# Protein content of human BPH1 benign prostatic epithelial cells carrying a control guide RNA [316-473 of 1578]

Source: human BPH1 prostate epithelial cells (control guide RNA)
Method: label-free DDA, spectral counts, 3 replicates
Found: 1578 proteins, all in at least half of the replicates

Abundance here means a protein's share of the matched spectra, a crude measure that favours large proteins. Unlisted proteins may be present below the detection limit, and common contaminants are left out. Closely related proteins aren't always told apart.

{"rank": 316, "symbol": "DEK", "protein name": "Protein DEK", "share (%)": 0.086}
{"rank": 317, "symbol": "HDGF", "protein name": "Heparin binding growth factor", "share (%)": 0.086}
{"rank": 318, "symbol": "RPN2", "protein name": "Dolichyl-diphosphooligosaccharide--protein glycosyltransferase subunit 2", "share (%)": 0.085}
{"rank": 319, "symbol": "YWHAE", "protein name": "14-3-3 protein epsilon", "share (%)": 0.085}
{"rank": 320, "symbol": "G3BP1", "protein name": "Ras GTPase-activating protein-binding protein 1", "share (%)": 0.085}
{"rank": 321, "symbol": "RPS14", "protein name": "Small ribosomal subunit protein uS11", "share (%)": 0.085}
{"rank": 322, "symbol": "NSUN2", "protein name": "RNA cytosine C(5)-methyltransferase NSUN2", "share (%)": 0.085}
{"rank": 323, "symbol": "ERP29", "protein name": "Endoplasmic reticulum resident protein 29", "share (%)": 0.084}
{"rank": 324, "symbol": "TCOF1", "protein name": "Treacle protein", "share (%)": 0.084}
{"rank": 325, "symbol": "PTPN1", "protein name": "Tyrosine-protein phosphatase non-receptor type 1", "share (%)": 0.083}
{"rank": 326, "symbol": "CPNE3", "protein name": "Copine-3", "share (%)": 0.083}
{"rank": 327, "symbol": "NOP58", "protein name": "Nucleolar protein 58", "share (%)": 0.083}
{"rank": 328, "symbol": "RAB5C", "protein name": "Ras-related protein Rab-5C", "share (%)": 0.083}
{"rank": 329, "symbol": "BCLAF1", "protein name": "Bcl-2-associated transcription factor 1", "share (%)": 0.083}
{"rank": 330, "symbol": "HNRNPUL2", "protein name": "Heterogeneous nuclear ribonucleoprotein U-like protein 2", "share (%)": 0.083}
{"rank": 331, "symbol": "DDX27", "protein name": "Probable ATP-dependent RNA helicase DDX27", "share (%)": 0.083}
{"rank": 332, "symbol": "TPM3", "protein name": "Tropomyosin alpha-3 chain", "share (%)": 0.081}
{"rank": 333, "symbol": "IPO5", "protein name": "Importin-5", "share (%)": 0.081}
{"rank": 334, "symbol": "RPL26", "protein name": "Large ribosomal subunit protein uL24", "share (%)": 0.081}
{"rank": 335, "symbol": "RPL30", "protein name": "Large ribosomal subunit protein eL30", "share (%)": 0.081}
{"rank": 336, "symbol": "EIF3B", "protein name": "Eukaryotic translation initiation factor 3 subunit B", "share (%)": 0.081}
{"rank": 337, "symbol": "RAB2A", "protein name": "Ras-related protein Rab-2A", "share (%)": 0.081}
{"rank": 338, "symbol": "SUB1", "protein name": "Activated RNA polymerase II transcriptional coactivator p15", "share (%)": 0.081}
{"rank": 339, "symbol": "RBBP4", "protein name": "Histone-binding protein RBBP4", "share (%)": 0.081}
{"rank": 340, "symbol": "MARS1", "protein name": "Methionine--tRNA ligase, cytoplasmic", "share (%)": 0.081}
{"rank": 341, "symbol": "HNRNPAB", "protein name": "Heterogeneous nuclear ribonucleoprotein A/B", "share (%)": 0.081}
{"rank": 342, "symbol": "ANP32A", "protein name": "Acidic leucine-rich nuclear phosphoprotein 32 family member A", "share (%)": 0.081}
{"rank": 343, "symbol": "RAB14", "protein name": "Ras-related protein Rab-14", "share (%)": 0.079}
{"rank": 344, "symbol": "TOP2A", "protein name": "DNA topoisomerase 2-alpha", "share (%)": 0.079}
{"rank": 345, "symbol": "UQCRC1", "protein name": "Cytochrome b-c1 complex subunit 1, mitochondrial", "share (%)": 0.079}
{"rank": 346, "symbol": "LMAN1", "protein name": "Protein ERGIC-53", "share (%)": 0.079}
{"rank": 347, "symbol": "GTPBP4", "protein name": "GTP-binding protein 4", "share (%)": 0.079}
{"rank": 348, "symbol": "RHOA", "protein name": "Transforming protein RhoA", "share (%)": 0.079}
{"rank": 349, "symbol": "GLS", "protein name": "Glutaminase kidney isoform, mitochondrial", "share (%)": 0.079}
{"rank": 350, "symbol": "ZNF326", "protein name": "DBIRD complex subunit ZNF326", "share (%)": 0.079}
{"rank": 351, "symbol": "PCBP1", "protein name": "Poly(rC)-binding protein 1", "share (%)": 0.079}
{"rank": 352, "symbol": "PLOD1", "protein name": "Procollagen-lysine,2-oxoglutarate 5-dioxygenase 1", "share (%)": 0.079}
{"rank": 353, "symbol": "DYNC1H1", "protein name": "Cytoplasmic dynein 1 heavy chain 1", "share (%)": 0.079}
{"rank": 354, "symbol": "VCL", "protein name": "Vinculin", "share (%)": 0.079}
{"rank": 355, "symbol": "CLIC1", "protein name": "Chloride intracellular channel protein 1", "share (%)": 0.077}
{"rank": 356, "symbol": "RPL35A", "protein name": "Large ribosomal subunit protein eL33", "share (%)": 0.077}
{"rank": 357, "symbol": "RPL12", "protein name": "Large ribosomal subunit protein uL11", "share (%)": 0.077}
{"rank": 358, "symbol": "DLD", "protein name": "Dihydrolipoyl dehydrogenase, mitochondrial", "share (%)": 0.077}
{"rank": 359, "symbol": "STT3B", "protein name": "Dolichyl-diphosphooligosaccharide--protein glycosyltransferase subunit STT3B", "share (%)": 0.077}
{"rank": 360, "symbol": "PPP1CA", "protein name": "Serine/threonine-protein phosphatase PP1-alpha catalytic subunit", "share (%)": 0.077}
{"rank": 361, "symbol": "SF3A1", "protein name": "Splicing factor 3A subunit 1", "share (%)": 0.077}
{"rank": 362, "symbol": "CTSD", "protein name": "Cathepsin D", "share (%)": 0.077}
{"rank": 363, "symbol": "DNAJA1", "protein name": "DnaJ homolog subfamily A member 1", "share (%)": 0.077}
{"rank": 364, "symbol": "PYGL", "protein name": "Glycogen phosphorylase, liver form", "share (%)": 0.077}
{"rank": 365, "symbol": "RPL14", "protein name": "Large ribosomal subunit protein eL14", "share (%)": 0.077}
{"rank": 366, "symbol": "MCM5", "protein name": "DNA replication licensing factor MCM5", "share (%)": 0.077}
{"rank": 367, "symbol": "RPS15A", "protein name": "Small ribosomal subunit protein uS8", "share (%)": 0.077}
{"rank": 368, "symbol": "LASP1", "protein name": "LIM and SH3 domain protein 1", "share (%)": 0.077}
{"rank": 369, "symbol": "TP53", "protein name": "Cellular tumor antigen p53", "share (%)": 0.077}
{"rank": 370, "symbol": "RPL23", "protein name": "Large ribosomal subunit protein uL14", "share (%)": 0.077}
{"rank": 371, "symbol": "SEPTIN9", "protein name": "Septin-9", "share (%)": 0.077}
{"rank": 372, "symbol": "HNRNPUL1", "protein name": "Heterogeneous nuclear ribonucleoprotein U-like protein 1", "share (%)": 0.077}
{"rank": 373, "symbol": "PRDX6", "protein name": "Peroxiredoxin-6", "share (%)": 0.075}
{"rank": 374, "symbol": "GMPS", "protein name": "GMP synthase [glutamine-hydrolyzing]", "share (%)": 0.075}
{"rank": 375, "symbol": "ATP5PO", "protein name": "ATP synthase peripheral stalk subunit OSCP, mitochondrial", "share (%)": 0.075}
{"rank": 376, "symbol": "ANXA3", "protein name": "Annexin A3", "share (%)": 0.075}
{"rank": 377, "symbol": "RAC1", "protein name": "small monomeric GTPase", "share (%)": 0.075}
{"rank": 378, "symbol": "A0A590UK80", "protein name": "Lethal(3)malignant brain tumor-like protein 1", "share (%)": 0.075}
{"rank": 379, "symbol": "AK2", "protein name": "Adenylate kinase 2, mitochondrial", "share (%)": 0.075}
{"rank": 380, "symbol": "RAB11B", "protein name": "Ras-related protein Rab-11B", "share (%)": 0.075}
{"rank": 381, "symbol": "OPA1", "protein name": "Dynamin-like GTPase OPA1, mitochondrial", "share (%)": 0.075}
{"rank": 382, "symbol": "GSTP1", "protein name": "Glutathione S-transferase P", "share (%)": 0.075}
{"rank": 383, "symbol": "SRSF9", "protein name": "Serine/arginine-rich splicing factor 9", "share (%)": 0.075}
{"rank": 384, "symbol": "PSMC6", "protein name": "26S proteasome regulatory subunit 10B", "share (%)": 0.073}
{"rank": 385, "symbol": "NARS1", "protein name": "Asparagine--tRNA ligase, cytoplasmic", "share (%)": 0.073}
{"rank": 386, "symbol": "LGALS1", "protein name": "Galectin-1", "share (%)": 0.073}
{"rank": 387, "symbol": "VAPB", "protein name": "Vesicle-associated membrane protein-associated protein B/C", "share (%)": 0.073}
{"rank": 388, "symbol": "IMPDH", "protein name": "Inosine-5'-monophosphate dehydrogenase", "share (%)": 0.073}
{"rank": 389, "symbol": "PSMC2", "protein name": "26S proteasome regulatory subunit 7", "share (%)": 0.073}
{"rank": 390, "symbol": "ANXA5", "protein name": "Annexin A5", "share (%)": 0.073}
{"rank": 391, "symbol": "TPR", "protein name": "Nucleoprotein TPR", "share (%)": 0.073}
{"rank": 392, "symbol": "H2AC4", "protein name": "Histone H2A type 1-B/E", "share (%)": 0.073}
{"rank": 393, "symbol": "YWHAQ", "protein name": "14-3-3 protein theta", "share (%)": 0.072}
{"rank": 394, "symbol": "TUBB4B", "protein name": "Tubulin beta-4B chain", "share (%)": 0.072}
{"rank": 395, "symbol": "FH", "protein name": "Fumarate hydratase, mitochondrial", "share (%)": 0.072}
{"rank": 396, "symbol": "ATP5F1C", "protein name": "ATP synthase F(1) complex subunit gamma, mitochondrial", "share (%)": 0.072}
{"rank": 397, "symbol": "PCBP2", "protein name": "Poly(rC)-binding protein 2", "share (%)": 0.072}
{"rank": 398, "symbol": "BCAP31", "protein name": "B-cell receptor-associated protein 31", "share (%)": 0.072}
{"rank": 399, "symbol": "PRPF40A", "protein name": "Pre-mRNA-processing factor 40 homolog A", "share (%)": 0.072}
{"rank": 400, "symbol": "RPL11", "protein name": "Large ribosomal subunit protein uL5", "share (%)": 0.072}
{"rank": 401, "symbol": "AKR1B1", "protein name": "Aldo-keto reductase family 1 member B1", "share (%)": 0.072}
{"rank": 402, "symbol": "APMAP", "protein name": "Adipocyte plasma membrane-associated protein", "share (%)": 0.071}
{"rank": 403, "symbol": "EFTUD2", "protein name": "116 kDa U5 small nuclear ribonucleoprotein component", "share (%)": 0.071}
{"rank": 404, "symbol": "RPL24", "protein name": "Large ribosomal subunit protein eL24", "share (%)": 0.071}
{"rank": 405, "symbol": "RCC2", "protein name": "Protein RCC2", "share (%)": 0.071}
{"rank": 406, "symbol": "RTCB", "protein name": "RNA-splicing ligase RtcB homolog", "share (%)": 0.07}
{"rank": 407, "symbol": "IDH3A", "protein name": "Isocitrate dehydrogenase [NAD] subunit alpha, mitochondrial", "share (%)": 0.07}
{"rank": 408, "symbol": "PSMC1", "protein name": "26S proteasome regulatory subunit 4", "share (%)": 0.069}
{"rank": 409, "symbol": "SNRNP70", "protein name": "U1 small nuclear ribonucleoprotein 70 kDa", "share (%)": 0.069}
{"rank": 410, "symbol": "FEN1", "protein name": "Flap endonuclease 1", "share (%)": 0.069}
{"rank": 411, "symbol": "PSMA1", "protein name": "Proteasome subunit alpha type-1", "share (%)": 0.069}
{"rank": 412, "symbol": "GALNT2", "protein name": "Polypeptide N-acetylgalactosaminyltransferase 2", "share (%)": 0.068}
{"rank": 413, "symbol": "CSNK2A1", "protein name": "Casein kinase II subunit alpha", "share (%)": 0.068}
{"rank": 414, "symbol": "RCC1", "protein name": "Regulator of chromosome condensation", "share (%)": 0.068}
{"rank": 415, "symbol": "SSBP1", "protein name": "Single-stranded DNA-binding protein, mitochondrial", "share (%)": 0.068}
{"rank": 416, "symbol": "RAE1", "protein name": "mRNA export factor RAE1", "share (%)": 0.068}
{"rank": 417, "symbol": "HNRNPH3", "protein name": "Heterogeneous nuclear ribonucleoprotein H3", "share (%)": 0.068}
{"rank": 418, "symbol": "RPS10", "protein name": "Small ribosomal subunit protein eS10", "share (%)": 0.068}
{"rank": 419, "symbol": "H3BNC9", "protein name": "Cytoplasmic polyadenylation element-binding protein 1", "share (%)": 0.068}
{"rank": 420, "symbol": "HLA-A", "protein name": "HLA class I histocompatibility antigen, A alpha chain", "share (%)": 0.068}
{"rank": 421, "symbol": "TOMM70", "protein name": "Mitochondrial import receptor subunit TOM70", "share (%)": 0.068}
{"rank": 422, "symbol": "S100A11", "protein name": "Protein S100-A11", "share (%)": 0.068}
{"rank": 423, "symbol": "TMX1", "protein name": "Thioredoxin-related transmembrane protein 1", "share (%)": 0.068}
{"rank": 424, "symbol": "HNRNPA0", "protein name": "Heterogeneous nuclear ribonucleoprotein A0", "share (%)": 0.068}
{"rank": 425, "symbol": "SDHA", "protein name": "Succinate dehydrogenase [ubiquinone] flavoprotein subunit, mitochondrial", "share (%)": 0.068}
{"rank": 426, "symbol": "BRIX1", "protein name": "Ribosome biogenesis protein BRX1 homolog", "share (%)": 0.066}
{"rank": 427, "symbol": "TECR", "protein name": "Very-long-chain enoyl-CoA reductase", "share (%)": 0.066}
{"rank": 428, "symbol": "XPO1", "protein name": "Exportin-1", "share (%)": 0.066}
{"rank": 429, "symbol": "FAF2", "protein name": "FAS-associated factor 2", "share (%)": 0.066}
{"rank": 430, "symbol": "RUVBL1", "protein name": "RuvB-like 1", "share (%)": 0.066}
{"rank": 431, "symbol": "CNN3", "protein name": "Calponin-3", "share (%)": 0.066}
{"rank": 432, "symbol": "MOGS", "protein name": "Mannosyl-oligosaccharide glucosidase", "share (%)": 0.066}
{"rank": 433, "symbol": "DLST", "protein name": "Dihydrolipoyllysine-residue succinyltransferase component of 2-oxoglutarate dehydrogenase complex, mitochondrial", "share (%)": 0.066}
{"rank": 434, "symbol": "PSMA6", "protein name": "Proteasome subunit alpha type", "share (%)": 0.066}
{"rank": 435, "symbol": "LTA4H", "protein name": "Leukotriene A-4 hydrolase", "share (%)": 0.066}
{"rank": 436, "symbol": "PPM1G", "protein name": "Protein phosphatase 1G", "share (%)": 0.066}
{"rank": 437, "symbol": "PRDX2", "protein name": "Peroxiredoxin-2", "share (%)": 0.066}
{"rank": 438, "symbol": "CDC5L", "protein name": "Cell division cycle 5-like protein", "share (%)": 0.066}
{"rank": 439, "symbol": "MTA2", "protein name": "Metastasis-associated protein MTA2", "share (%)": 0.066}
{"rank": 440, "symbol": "QARS1", "protein name": "Glutamine--tRNA ligase", "share (%)": 0.065}
{"rank": 441, "symbol": "H2BC11", "protein name": "Histone H2B type 1-J", "share (%)": 0.064}
{"rank": 442, "symbol": "SRSF7", "protein name": "Serine/arginine-rich splicing factor 7", "share (%)": 0.064}
{"rank": 443, "symbol": "U2AF2", "protein name": "Splicing factor U2AF 65 kDa subunit", "share (%)": 0.064}
{"rank": 444, "symbol": "TMEM43", "protein name": "Transmembrane protein 43", "share (%)": 0.064}
{"rank": 445, "symbol": "AGPS", "protein name": "Alkylglycerone-phosphate synthase", "share (%)": 0.064}
{"rank": 446, "symbol": "ACTC1", "protein name": "Actin, alpha cardiac muscle 1", "share (%)": 0.064}
{"rank": 447, "symbol": "GART", "protein name": "Trifunctional purine biosynthetic protein adenosine-3", "share (%)": 0.064}
{"rank": 448, "symbol": "ETFA", "protein name": "Electron transfer flavoprotein subunit alpha", "share (%)": 0.064}
{"rank": 449, "symbol": "KPNA2", "protein name": "Importin subunit alpha", "share (%)": 0.064}
{"rank": 450, "symbol": "LUC7L2", "protein name": "Putative RNA-binding protein Luc7-like 2", "share (%)": 0.064}
{"rank": 451, "symbol": "CCAR2", "protein name": "Cell cycle and apoptosis regulator protein 2", "share (%)": 0.064}
{"rank": 452, "symbol": "HM13", "protein name": "Signal peptide peptidase", "share (%)": 0.064}
{"rank": 453, "symbol": "RPL18A", "protein name": "Large ribosomal subunit protein eL20", "share (%)": 0.064}
{"rank": 454, "symbol": "UGDH", "protein name": "UDP-glucose 6-dehydrogenase", "share (%)": 0.064}
{"rank": 455, "symbol": "SON", "protein name": "Protein SON", "share (%)": 0.064}
{"rank": 456, "symbol": "KHDRBS1", "protein name": "KH domain-containing, RNA-binding, signal transduction-associated protein 1", "share (%)": 0.064}
{"rank": 457, "symbol": "TFAM", "protein name": "Transcription factor A, mitochondrial", "share (%)": 0.064}
{"rank": 458, "symbol": "S100A10", "protein name": "Protein S100-A10", "share (%)": 0.064}
{"rank": 459, "symbol": "CAPZB", "protein name": "F-actin-capping protein subunit beta", "share (%)": 0.064}
{"rank": 460, "symbol": "BUB3", "protein name": "Mitotic checkpoint protein BUB3", "share (%)": 0.062}
{"rank": 461, "symbol": "DDOST", "protein name": "Dolichyl-diphosphooligosaccharide--protein glycosyltransferase 48 kDa subunit", "share (%)": 0.062}
{"rank": 462, "symbol": "GNB1", "protein name": "Guanine nucleotide-binding protein G(I)/G(S)/G(T) subunit beta-1", "share (%)": 0.062}
{"rank": 463, "symbol": "EBNA1BP2", "protein name": "EBNA1 binding protein 2", "share (%)": 0.062}
{"rank": 464, "symbol": "ALYREF", "protein name": "THO complex subunit 4", "share (%)": 0.062}
{"rank": 465, "symbol": "P4HA1", "protein name": "Prolyl 4-hydroxylase subunit alpha-1", "share (%)": 0.062}
{"rank": 466, "symbol": "PPP2R1A", "protein name": "Protein phosphatase 2 scaffold subunit Aalpha", "share (%)": 0.062}
{"rank": 467, "symbol": "RPL28", "protein name": "Large ribosomal subunit protein eL28", "share (%)": 0.062}
{"rank": 468, "symbol": "RPS25", "protein name": "Small ribosomal subunit protein eS25", "share (%)": 0.062}
{"rank": 469, "symbol": "SRSF2", "protein name": "Serine/arginine-rich splicing factor 2", "share (%)": 0.062}
{"rank": 470, "symbol": "ALDH18A1", "protein name": "Delta-1-pyrroline-5-carboxylate synthase", "share (%)": 0.062}
{"rank": 471, "symbol": "RRS1", "protein name": "Ribosome biogenesis regulatory protein homolog", "share (%)": 0.062}
{"rank": 472, "symbol": "LAMA3", "protein name": "Laminin subunit alpha-3", "share (%)": 0.061}
{"rank": 473, "symbol": "RAB1A", "protein name": "Ras-related protein Rab-1A", "share (%)": 0.061}